Escherichia coli Ubiquinone biosynthesis accessory factor UbiK (ubiK)

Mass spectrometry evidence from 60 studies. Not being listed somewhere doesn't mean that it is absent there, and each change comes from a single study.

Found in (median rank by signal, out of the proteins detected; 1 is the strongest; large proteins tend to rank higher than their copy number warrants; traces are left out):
• cultured cells (Escherichia coli with Escherichia phage hildybeyeler) [no. 470 of 2400 (1 study)]
• cultured cells [no. 590 of 1800 (45 studies, middle half 440 to 860)]
• cultured cells (Escherichia coli with Escherichia virus T7) [no. 820 of 2700 (1 study)]
• cultured cells (Escherichia coli with Eggerthella lenta) [no. 600 of 1300 (1 study)]
• biofilm [no. 820 of 2100 (2 studies, 740 to 910)]
• cultured cells (Escherichia coli with Piromyces finnis) [no. 990 of 1600 (1 study)]

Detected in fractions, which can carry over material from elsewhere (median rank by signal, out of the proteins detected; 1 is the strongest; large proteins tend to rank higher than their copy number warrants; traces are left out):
• cultured cells, biomineralized gold nanoparticles [no. 30 of 230 (1 study)]
• cultured cells, soluble high molecular weight fraction [no. 210 of 1800 (1 study)]
• cultured cells, insoluble fraction [no. 260 of 2000 (2 studies, 250 to 270)]
• cultured cells, membranes [no. 260 of 1300 (1 study)]
• cultured cells, Tris/Triton X-100-soluble fraction [no. 220 of 820 (1 study)]
• cultured cells, protein aggregates [no. 620 of 2400 (1 study)]

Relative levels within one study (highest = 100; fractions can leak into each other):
• fractions of cultured cells: Tris/Triton X-100-soluble fraction 100, Tris-soluble fraction 15

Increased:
• Escherichia coli K-12 cells growing in LB; 90 min outgrowth vs stationary phase (0 min): 7.7x (n=2)
• Escherichia coli K-12 MG1655 cultures in minimal medium; 0.95 mM glyphosate from start (chronic) vs vehicle control: 1.6x (n=3)
• human SNU-C5 colorectal cancer cells; EPEC-0 infection (2 h) vs uninfected: 23x (n=2)
• human SNU-C5 colorectal cancer cells; EPEC-1 infection (2 h) vs uninfected: 110x (n=2)
• human SNU-C5 colorectal cancer cells; EPEC-2 infection (2 h) vs uninfected: 100x (n=2)
• human SNU-C5 colorectal cancer cells; EPEC-1 TirAA infection (2 h) vs uninfected: 140x (n=2)

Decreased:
• Escherichia coli W3110 Δrha cells carrying a rhamnose-inducible expression vector, grown in LB; periplasmic hGH production (Hbp signal peptide) vs empty vector: 2.3x (n=3)

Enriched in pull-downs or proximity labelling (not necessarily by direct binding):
• avidin pull-downs from Escherichia coli K12 cells; XP probe pull-down vs DMSO without probe: quantified only in XP probe (n=4)
• soluble lysate of Escherichia coli on Ni-NTA columns; Resc4 pull-down vs column without bait: 3.3x (n=2)
• pull-downs from Escherichia coli MG1655 lysate with immobilized DXPS-ABP 1 adducts; DXPS-ABP 1 adduct pull-down vs biotin control: 3.8x (n=3, technical repeats)

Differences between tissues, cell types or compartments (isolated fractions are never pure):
• Escherichia coli K-12 MG1655 cells grown in LB to early stationary phase; Tris/Triton X-100-soluble fraction vs Tris-soluble fraction: 9.6x higher (n=3)